**Pseudomonas aeruginosa Phosphoesterase (PA0351)**

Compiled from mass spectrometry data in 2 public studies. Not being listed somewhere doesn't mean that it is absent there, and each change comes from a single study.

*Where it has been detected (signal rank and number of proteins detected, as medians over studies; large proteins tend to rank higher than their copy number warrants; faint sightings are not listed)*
• cultured cells [#2200 of 3500 (2 studies, 1700 to 2600)]

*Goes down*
• Pseudomonas aeruginosa cultured in LB medium to early stationary phase; oxaborole-resistant mutant 5 vs wild type: quantified only in Wild type (n=4)
• Pseudomonas aeruginosa cultured in LB medium to early stationary phase; oxaborole-resistant mutant 7 vs wild type: quantified only in Wild type (n=4)
• Pseudomonas aeruginosa cultured in LB medium to early stationary phase; oxaborole-resistant mutant 11 vs wild type: quantified only in Wild type (n=4)